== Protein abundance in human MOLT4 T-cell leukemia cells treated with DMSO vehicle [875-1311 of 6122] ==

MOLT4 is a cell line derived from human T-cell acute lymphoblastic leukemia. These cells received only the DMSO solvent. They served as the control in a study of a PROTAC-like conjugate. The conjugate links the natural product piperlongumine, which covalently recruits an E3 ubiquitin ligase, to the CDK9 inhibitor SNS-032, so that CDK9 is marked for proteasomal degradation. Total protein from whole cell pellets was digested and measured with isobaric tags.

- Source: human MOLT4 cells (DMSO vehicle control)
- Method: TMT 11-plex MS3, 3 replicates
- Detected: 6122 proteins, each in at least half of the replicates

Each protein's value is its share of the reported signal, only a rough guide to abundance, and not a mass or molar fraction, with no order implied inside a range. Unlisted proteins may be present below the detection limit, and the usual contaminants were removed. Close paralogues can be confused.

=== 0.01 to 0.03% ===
- ACAD9 Complex I assembly factor ACAD9, mitochondrial
- ACO1 Cytoplasmic aconitate hydratase
- ACSL3 Fatty acid CoA ligase Acsl3
- ACTN1 Alpha-actinin-1
- ADK Adenosine kinase
- ADNP Activity-dependent neuroprotector homeobox protein
- AFG3L2 Mitochondrial inner membrane m-AAA protease component AFG3L2
- AGPS Alkyldihydroxyacetonephosphate synthase, peroxisomal
- AHCTF1 Protein ELYS
- AIMP1 Aminoacyl tRNA synthase complex-interacting multifunctional protein 1
- ALDH5A1 Succinate-semialdehyde dehydrogenase, mitochondrial
- ANXA4 Annexin A4
- AP1B1 AP-1 complex subunit beta-1
- AP1G1 AP-1 complex subunit gamma-1
- AP2M1 AP-2 complex subunit mu
- AP3B1 AP-3 complex subunit beta-1
- APEH Acylamino-acid-releasing enzyme
- APMAP Adipocyte plasma membrane-associated protein
- APOBEC3G DNA dC->dU-editing enzyme APOBEC-3G
- APRT Adenine phosphoribosyltransferase
- ARF5 ADP-ribosylation factor 5
- ARGLU1 Arginine and glutamate-rich protein 1
- ARHGAP45 Rho GTPase-activating protein 45
- ARHGEF1 Rho guanine nucleotide exchange factor 1
- ARHGEF7 Rho guanine nucleotide exchange factor 7
- ARID1A AT-rich interactive domain-containing protein 1A
- ARPC1B Actin related protein 2/3 complex subunit 1B
- ARPC3 Actin-related protein 2/3 complex subunit 3
- ARPC4 Actin-related protein 2/3 complex subunit 4
- ARPC5 Actin-related protein 2/3 complex subunit 5
- ASCC3 Activating signal cointegrator 1 complex subunit 3
- ATAD2 ATPase family AAA domain-containing protein 2
- ATP2A3 Sarcoplasmic/endoplasmic reticulum calcium ATPase 3
- ATP6V1C1 V-type proton ATPase subunit C 1
- ATP6V1E1/ATP6V1E2 V-type proton ATPase subunit E 1
- ATXN10 Ataxin-10
- BAG2 BAG family molecular chaperone regulator 2
- BANF1 Barrier-to-autointegration factor
- BAZ1A Bromodomain adjacent to zinc finger domain protein 1A
- BCL11B B-cell lymphoma/leukemia 11B
- BLVRA Biliverdin reductase A
- BOD1L1 Biorientation of chromosomes in cell division protein 1-like 1
- BOLA2 BolA-like protein 2
- BPNT1 3'(2'),5'-bisphosphate nucleotidase 1
- BRD4 Bromodomain-containing protein 4
- BSG Basigin
- BTF3 Transcription factor BTF3
- BYSL Bystin
- CAPZA2 F-actin-capping protein subunit alpha-2
- CARHSP1 Calcium-regulated heat-stable protein 1
- CASP6 Caspase-6
- CBFB Core-binding factor subunit beta
- CCAR1 Cell division cycle and apoptosis regulator protein 1
- CCDC124 Coiled-coil domain-containing protein 124
- CD47 Leukocyte surface antigen CD47
- CDC27 Cell division cycle protein 27 homolog
- CDC73 Parafibromin
- CDK11B Cyclin-dependent kinase 11B
- CDKN2AIP CDKN2A-interacting protein
- CEBPZ CCAAT/enhancer-binding protein zeta
- CENPF Centromere protein F
- CHAF1A Chromatin assembly factor 1 subunit A
- CHAMP1 Chromosome alignment-maintaining phosphoprotein 1
- CHD1L Chromodomain-helicase-DNA-binding protein 1-like
- CHERP Calcium homeostasis endoplasmic reticulum protein
- CLASP1 CLIP-associating protein 1
- CLASP2 CLIP-associating protein 1
- CLINT1 Clathrin interactor 1
- CLPX ATP-dependent clpX-like chaperone, mitochondrial
- CLTA Clathrin light chain A
- CMTR1 Cap-specific mRNA (nucleoside-2'-O-)-methyltransferase 1
- CNBP CCHC-type zinc finger nucleic acid binding protein
- CNP 2',3'-cyclic-nucleotide 3'-phosphodiesterase
- CNPY2 Protein canopy homolog 2
- COPS2 COP9 signalosome complex subunit 2
- COPS4 COP9 signalosome complex subunit 4
- COPS5 COP9 signalosome complex subunit 5
- CORO1C Coronin-1C
- CORO7 Coronin-7
- CRNKL1 Crooked neck-like protein 1
- CSK Tyrosine-protein kinase CSK
- CSNK1A1 Casein kinase I isoform alpha
- CSNK2A1/CSNK2A3 Casein kinase II subunit alpha
- CTBP1 C-terminal-binding protein 1
- CTCF Transcriptional repressor CTCF
- CTSD Cathepsin D
- DAZAP1 DAZ-associated protein 1
- DBNL Drebrin-like protein
- DCTPP1 dCTP pyrophosphatase 1
- DDT/DDTL D-dopachrome decarboxylase
- DDX27 Probable ATP-dependent RNA helicase DDX27
- DDX47 Probable ATP-dependent RNA helicase DDX47
- DEF6 Differentially expressed in FDCP 6 homolog
- DENR Density-regulated protein
- DHFR Dihydrofolate reductase
- DHX16 Pre-mRNA-splicing factor ATP-dependent RNA helicase DHX16
- DHX8 ATP-dependent RNA helicase DHX8
- DNAJA1 DnaJ homolog subfamily A member 1
- DNAJC2 DnaJ homolog subfamily C member 2
- DNM1L Dynamin-1-like protein
- DPM1 Dolichol-phosphate mannosyltransferase subunit 1
- DPY30 Protein dpy-30 homolog
- DYNC1I2 Cytoplasmic dynein 1 intermediate chain 2
- DYNC1LI1 Cytoplasmic dynein 1 light intermediate chain 1
- ECHDC1 Ethylmalonyl-CoA decarboxylase
- EDF1 Endothelial differentiation-related factor 1
- EED Polycomb protein EED
- EFHD2 EF-hand domain-containing protein D2
- EHD1 EH domain-containing protein 1
- EIF1AX Eukaryotic translation initiation factor 1A, X-chromosomal
- EIF2A Eukaryotic translation initiation factor 2A
- EIF2B1 Translation initiation factor eIF2B subunit alpha
- EIF3D Eukaryotic translation initiation factor 3 subunit D
- EIF3G Eukaryotic translation initiation factor 3 subunit G
- EIF3H Eukaryotic translation initiation factor 3 subunit H
- EIF3M Eukaryotic translation initiation factor 3 subunit M
- EIF5 Eukaryotic translation initiation factor 5
- EIF6 Eukaryotic translation initiation factor 6
- ELAC2 Zinc phosphodiesterase ELAC protein 2
- ELMO1 Engulfment and cell motility protein 1
- ELOB Elongin-B
- EMD Emerin
- EPB41 Protein 4.1
- EPS15 Epidermal growth factor receptor substrate 15
- ERO1A ERO1-like protein alpha
- ERP44 Endoplasmic reticulum resident protein 44
- ETFB Electron transfer flavoprotein subunit beta
- EXOSC10 Exosome complex component 10
- FAM120A Constitutive coactivator of PPAR-gamma-like protein 1
- FAM98B Protein FAM98B
- FARSA Phenylalanine--tRNA ligase alpha subunit
- FAU Ubiquitin-like FUBI-ribosomal protein eS30 fusion protein
- FGD3 FYVE, RhoGEF and PH domain-containing protein 3
- FTO Alpha-ketoglutarate-dependent dioxygenase FTO
- FUBP3 Far upstream element-binding protein 3
- FXR1 RNA-binding protein FXR1
- FZR1 Fizzy-related protein homolog
- G3BP2 Ras GTPase-activating protein-binding protein 2
- GBP1 Guanylate-binding protein 1
- GEMIN5 Gem-associated protein 5
- GFM1 Elongation factor G, mitochondrial
- GGH Gamma-glutamyl hydrolase
- GLG1 Golgi apparatus protein 1
- GLRX Glutaredoxin-1
- GMDS GDP-mannose 4,6 dehydratase
- GNAS Guanine nucleotide-binding protein G(s) subunit alpha isoforms short
- GNL1 Guanine nucleotide-binding protein-like 1
- GOLGA3 Golgin subfamily A member 3
- GOLGB1 Golgin subfamily B member 1
- GOT1 Aspartate aminotransferase, cytoplasmic
- GRB2 Growth factor receptor-bound protein 2
- GRPEL1 GrpE protein homolog 1, mitochondrial
- GRWD1 Glutamate-rich WD repeat-containing protein 1
- GSR Glutathione reductase, mitochondrial
- GSTM3 Glutathione S-transferase Mu 3
- GTPBP4 GTP-binding protein 4
- H1-2 Histone H1.2
- H3-7 Histone H3-7
- HBS1L HBS1-like protein
- HCLS1 Hematopoietic lineage cell-specific protein
- HDLBP Vigilin
- HEATR1 HEAT repeat-containing protein 1
- HGS Hepatocyte growth factor-regulated tyrosine kinase substrate
- HINT1 Adenosine 5'-monophosphoramidase HINT1
- HNRNPUL1 Heterogeneous nuclear ribonucleoprotein U-like protein 1
- HPF1 Histone PARylation factor 1
- HSD17B4 Peroxisomal multifunctional enzyme type 2
- HSPA14 Heat shock 70 kDa protein 14
- IARS2 Isoleucine--tRNA ligase, mitochondrial
- IDE Insulin-degrading enzyme
- IDH3A Isocitrate dehydrogenase [NAD] subunit alpha, mitochondrial
- IGF2BP3 Insulin-like growth factor 2 mRNA-binding protein 3
- IK Protein Red
- IMPA1 Inositol monophosphatase 1
- IPO9 Importin-9
- IST1 IST1 homolog
- ITGA4 Integrin alpha-4
- ITGB1 Integrin beta-1
- ITGB2 Integrin beta-2
- ITPA Inosine triphosphate pyrophosphatase
- IVD Isovaleryl-CoA dehydrogenase, mitochondrial
- KDM1A Lysine-specific histone demethylase 1A
- KIF2A Kinesin-like protein KIF2A
- KIF2C Kinesin-like protein KIF2C
- KIF4A Chromosome-associated kinesin KIF4A
- KLC1 Kinesin light chain 1
- KPNA1 Importin subunit alpha-5
- KPNA4 Importin subunit alpha-3
- LARP1 La-related protein 1
- LARP4B La-related protein 4B
- LASP1 LIM and SH3 domain protein 1
- LBR Delta(14)-sterol reductase LBR
- LIG3 DNA ligase 3
- LNPEP Leucyl-cystinyl aminopeptidase
- LRBA Lipopolysaccharide-responsive and beige-like anchor protein
- LRRC40 Leucine-rich repeat-containing protein 40
- LRRFIP1 Leucine-rich repeat flightless-interacting protein 1
- LSM4 U6 snRNA-associated Sm-like protein LSm4
- LSM6 U6 snRNA-associated Sm-like protein LSm6
- LSP1 Lymphocyte-specific protein 1
- MANF Mesencephalic astrocyte-derived neurotrophic factor
- MAP1A Microtubule-associated protein 1A
- MAPK1 Mitogen-activated protein kinase 1
- MCMBP Mini-chromosome maintenance complex-binding protein
- MCTS1 Malignant T-cell-amplified sequence 1
- MOB1A MOB kinase activator 1A
- MRE11 Double-strand break repair protein MRE11
- MRTO4 mRNA turnover protein 4 homolog
- MSI2 RNA-binding protein Musashi homolog 2
- MTA1 Metastasis-associated protein MTA1
- MTAP S-methyl-5'-thioadenosine phosphorylase
- NAE1 NEDD8-activating enzyme E1 regulatory subunit
- NAPA Alpha-soluble NSF attachment protein
- NAXE NAD(P)H-hydrate epimerase
- NCAPD3 Condensin-2 complex subunit D3
- NCAPG Condensin complex subunit 3
- NCAPH Condensin complex subunit 2
- NCBP1 Nuclear cap-binding protein subunit 1
- NDUFA9 NADH dehydrogenase [ubiquinone] 1 alpha subcomplex subunit 9, mitochondrial
- NEK9 Serine/threonine-protein kinase Nek9
- NIFK MKI67 FHA domain-interacting nucleolar phosphoprotein
- NIPBL Nipped-B-like protein
- NIT2 Omega-amidase NIT2
- NPLOC4 Nuclear protein localization protein 4 homolog
- NSFL1C NSFL1 cofactor p47
- NUDT21 Cleavage and polyadenylation specificity factor subunit 5
- NUP107 Nuclear pore complex protein Nup107
- NUP153 Nuclear pore complex protein Nup153
- NUP155 Nuclear pore complex protein Nup155
- NUP214 Nuclear pore complex protein Nup214
- NUP54 Nucleoporin p54
- NUSAP1 Nucleolar and spindle-associated protein 1
- NUTF2 Nuclear transport factor 2
- NXF1 Nuclear RNA export factor 1
- OGDH 2-oxoglutarate dehydrogenase complex component E1
- OSBP Oxysterol-binding protein 1
- OSBPL8 Oxysterol-binding protein-related protein 8
- OSTF1 Osteoclast-stimulating factor 1
- PABPC4 Polyadenylate-binding protein 4
- PALM2AKAP2 PALM2-AKAP2 fusion protein
- PAPOLA Poly(A) polymerase alpha
- PAPSS1 Bifunctional 3'-phosphoadenosine 5'-phosphosulfate synthase 1
- PBK Lymphokine-activated killer T-cell-originated protein kinase
- PBRM1 Protein polybromo-1
- PCLAF PCNA-associated factor
- PES1 Pescadillo homolog
- PFDN1 Prefoldin subunit 1
- PFDN2 Prefoldin subunit 2
- PFDN6 Prefoldin subunit 6
- PHF6 PHD finger protein 6
- PIKFYVE 1-phosphatidylinositol 3-phosphate 5-kinase
- PLAA Phospholipase A-2-activating protein
- PLCG1 1-phosphatidylinositol 4,5-bisphosphate phosphodiesterase gamma-1
- PLPBP Pyridoxal phosphate homeostasis protein
- PNPT1 Polyribonucleotide nucleotidyltransferase 1, mitochondrial
- POLD3 DNA polymerase delta subunit 3
- POMP Proteasome maturation protein
- PPA2 Inorganic pyrophosphatase 2, mitochondrial
- PPAT Amidophosphoribosyltransferase
- PPIH Peptidyl-prolyl cis-trans isomerase H
- PPIL1 Peptidyl-prolyl cis-trans isomerase-like 1
- PPM1A Protein phosphatase 1A
- PPME1 Protein phosphatase methylesterase 1
- PPP1R7 Protein phosphatase 1 regulatory subunit 7
- PPP2R2A Serine/threonine-protein phosphatase 2A 55 kDa regulatory subunit B alpha isoform
- PPP2R5D Serine/threonine-protein phosphatase 2A 56 kDa regulatory subunit delta isoform
- PRDX3 Thioredoxin-dependent peroxide reductase, mitochondrial
- PRIM1 DNA primase small subunit
- PRKACB cAMP-dependent protein kinase catalytic subunit beta
- PRKAG1 5'-AMP-activated protein kinase subunit gamma-1
- PRKAR1A cAMP-dependent protein kinase type I-alpha regulatory subunit
- PRKCA Protein kinase C alpha type
- PRP4K Serine/threonine-protein kinase PRP4 homolog
- PRPF3 U4/U6 small nuclear ribonucleoprotein Prp3
- PRPF31 U4/U6 small nuclear ribonucleoprotein Prp31
- PRPF4 U4/U6 small nuclear ribonucleoprotein Prp4
- PRPF40A Pre-mRNA-processing factor 40 homolog A
- PRPSAP2 Phosphoribosyl pyrophosphate synthase-associated protein 2
- PRRC1 Protein PRRC1
- PRRC2C Protein PRRC2C
- PSMB1 Proteasome subunit beta type-1
- PSMB10 Proteasome subunit beta type-10
- PSMB2 Proteasome subunit beta type-2
- PSMB3 Proteasome subunit beta type-3
- PSMB4 Proteasome subunit beta type-4
- PSMB5 Proteasome subunit beta type-5
- PSMB6 Proteasome subunit beta type-6
- PSMD5 26S proteasome non-ATPase regulatory subunit 5
- PSMD8 26S proteasome non-ATPase regulatory subunit 8
- PTPN6 Tyrosine-protein phosphatase non-receptor type 6
- PUS7 Pseudouridylate synthase 7 homolog
- PYCR2 Pyrroline-5-carboxylate reductase 2
- QDPR Dihydropteridine reductase
- RAB14 Ras-related protein Rab-14
- RAB2A Ras-related protein Rab-2A
- RAB3GAP2 Rab3 GTPase-activating protein non-catalytic subunit
- RAB5A Ras-related protein Rab-5A
- RAB5C Ras-related protein Rab-5C
- RAB8A Ras-related protein Rab-8A
- RAC1/RAC3 Ras-related C3 botulinum toxin substrate 1
- RAD21 Double-strand-break repair protein rad21 homolog
- RAE1 mRNA export factor RAE1
- RAVER1 Ribonucleoprotein PTB-binding 1
- RBM10 RNA-binding protein 10
- RBM15 RNA-binding protein 15
- RBM17 Splicing factor 45
- RBM22 Pre-mRNA-splicing factor RBM22
- RBM25 RNA-binding protein 25
- RBM26 RNA-binding protein 26
- RFC2 Replication factor C subunit 2
- RFC5 Replication factor C subunit 5
- RHOG Rho-related GTP-binding protein RhoG
- RNF40 E3 ubiquitin-protein ligase BRE1B
- RNH1 Ribonuclease inhibitor
- RNMT mRNA cap guanine-N(7) methyltransferase
- RNPEP Aminopeptidase B
- RO60 RNA-binding protein RO60
- RPA3 Replication protein A 14 kDa subunit
- RPAP3 RNA polymerase II-associated protein 3
- RPIA Ribose-5-phosphate isomerase
- RPL14 Large ribosomal subunit protein eL14
- RPL22 Large ribosomal subunit protein eL22
- RPL29 Large ribosomal subunit protein eL29
- RPL36 Large ribosomal subunit protein eL36
- RPL38 Large ribosomal subunit protein eL38
- RPL8 Large ribosomal subunit protein uL2
- RPS15 Small ribosomal subunit protein uS19
- RPS26/RPS26P11 Small ribosomal subunit protein eS26
- RPS27 Small ribosomal subunit protein eS27
- RPS6KA3 Ribosomal protein S6 kinase alpha-3
- RRBP1 Ribosome-binding protein 1
- RRP12 RRP12-like protein
- RRP1B Ribosomal RNA processing protein 1 homolog B
- RTN4 Reticulon-4
- SAMM50 Sorting and assembly machinery component 50 homolog
- SAP18 Histone deacetylase complex subunit SAP18
- SATB1 DNA-binding protein SATB1
- SDAD1 Protein SDA1 homolog
- SDHA Succinate dehydrogenase [ubiquinone] flavoprotein subunit, mitochondrial
- SDHB Succinate dehydrogenase [ubiquinone] iron-sulfur subunit, mitochondrial
- SEC23B Protein transport protein Sec23B
- SEC24C Protein transport protein Sec24C
- SEPTIN6 Septin-6
- SFXN1 Sideroflexin-1
- SH3BGRL Adapter SH3BGRL
- SKP1 S-phase kinase-associated protein 1
- SLC25A1 Tricarboxylate transport protein, mitochondrial
- SLC25A11 Mitochondrial 2-oxoglutarate/malate carrier protein
- SLC25A6 ADP/ATP translocase 3
- SLC3A2 Amino acid transporter heavy chain SLC3A2
- SLK STE20-like serine/threonine-protein kinase
- SLTM SAFB-like transcription modulator
- SMARCD1 SWI/SNF-related matrix-associated actin-dependent regulator of chromatin subfamily D member 1
- SMARCE1 SWI/SNF-related matrix-associated actin-dependent regulator of chromatin subfamily E member 1
- SMCHD1 Structural maintenance of chromosomes flexible hinge domain-containing protein 1
- SNRPA U1 small nuclear ribonucleoprotein A
- SNRPB2 U2 small nuclear ribonucleoprotein B''
- SNW1 SNW domain-containing protein 1
- SNX5 Sorting nexin-5
- SNX6 Sorting nexin-6
- SOD2 Superoxide dismutase [Mn], mitochondrial
- SORD Sorbitol dehydrogenase
- SRI Sorcin
- SRP68 Signal recognition particle subunit SRP68
- SRPK2 SRSF protein kinase 2
- SRPRA Signal recognition particle receptor subunit alpha
- SRPRB Signal recognition particle receptor subunit beta
- SRSF10 Serine/arginine-rich splicing factor 10
- SRSF11 Serine/arginine-rich splicing factor 11
- SRSF3 Serine/arginine-rich splicing factor 3
- SRSF7 Serine/arginine-rich splicing factor 7
- STAU1 Double-stranded RNA-binding protein Staufen homolog 1
- STK4 Serine/threonine-protein kinase 4
- STT3A Dolichyl-diphosphooligosaccharide--protein glycosyltransferase subunit STT3A
- STT3B Dolichyl-diphosphooligosaccharide--protein glycosyltransferase subunit STT3B
- SUCLA2 Succinate--CoA ligase [ADP-forming] subunit beta, mitochondrial
- SUCLG1 Succinate--CoA ligase [ADP/GDP-forming] subunit alpha, mitochondrial
- SUPT5H Transcription elongation factor SPT5
- SUPT6H Transcription elongation factor SPT6
- SYMPK Symplekin
- TBCB Tubulin-folding cofactor B
- TBCD Tubulin-specific chaperone D
- TBL1XR1 F-box-like/WD repeat-containing protein TBL1XR1
- TERF2IP Telomeric repeat-binding factor 2-interacting protein 1
- TFAM Transcription factor A, mitochondrial
- THOC2 THO complex subunit 2
- THOP1 Thimet oligopeptidase
- THUMPD1 THUMP domain-containing protein 1
- TIA1 Cytotoxic granule associated RNA binding protein TIA1
- TIPRL TIP41-like protein
- TMOD3 Tropomodulin-3
- TMX1 Thioredoxin-related transmembrane protein 1
- TOMM40 Mitochondrial import receptor subunit TOM40 homolog
- TRA2B Transformer-2 protein homolog beta
- TRIM25 E3 ubiquitin/ISG15 ligase TRIM25
- TRIM33 E3 ubiquitin-protein ligase TRIM33
- TRIP12 E3 ubiquitin-protein ligase
- TRIR Telomerase RNA component interacting RNase
- TSN Translin
- TSR1 Pre-rRNA-processing protein TSR1 homolog
- TTLL12 Tubulin--tyrosine ligase-like protein 12
- TUBA1C Tubulin alpha-1C chain
- TXNL1 Thioredoxin-like protein 1
- UBA3 NEDD8-activating enzyme E1 catalytic subunit
- UBAP2 Ubiquitin-associated protein 2
- UBE2D2/UBE2D3 Ubiquitin-conjugating enzyme E2 D2
- UBE2M NEDD8-conjugating enzyme Ubc12
- UBE3A Ubiquitin-protein ligase E3A
- UBQLN2 Ubiquilin-2
- UBR4 E3 ubiquitin-protein ligase UBR4
- UBR5 E3 ubiquitin-protein ligase UBR5
- UBR7 Putative E3 ubiquitin-protein ligase UBR7
- UCHL5 Ubiquitin carboxyl-terminal hydrolase
- UMPS Uridine 5'-monophosphate synthase
- UNC13D Protein unc-13 homolog D
- UNC45A Protein unc-45 homolog A
- UQCRC1 Cytochrome b-c1 complex subunit 1, mitochondrial
- USP10 Ubiquitin carboxyl-terminal hydrolase 10
- USP39 Ubiquitin carboxyl-terminal hydrolase 39
- VAV1 Proto-oncogene vav
- VPS29 Vacuolar protein sorting-associated protein 29
- VPS4B Vacuolar protein sorting-associated protein 4B
- WAPL Wings apart-like protein homolog
- WARS1 Tryptophan--tRNA ligase, cytoplasmic
- WBP11 WW domain-binding protein 11
- WDHD1 WD repeat and HMG-box DNA-binding protein 1
- WDR12 Ribosome biogenesis protein WDR12
- WNK1 Serine/threonine-protein kinase WNK1
- XPNPEP1 Xaa-Pro aminopeptidase 1
- XPO7 Exportin-7
- XPOT Exportin-T
- YKT6 Synaptobrevin homolog YKT6
- YTHDF1 YTH domain-containing family protein 1
- ZC3H15 Zinc finger CCCH domain-containing protein 15
- ZC3HAV1 Zinc finger CCCH-type antiviral protein 1
- ZNF207 BUB3-interacting and GLEBS motif-containing protein ZNF207
- ZRANB2 Zinc finger Ran-binding domain-containing protein 2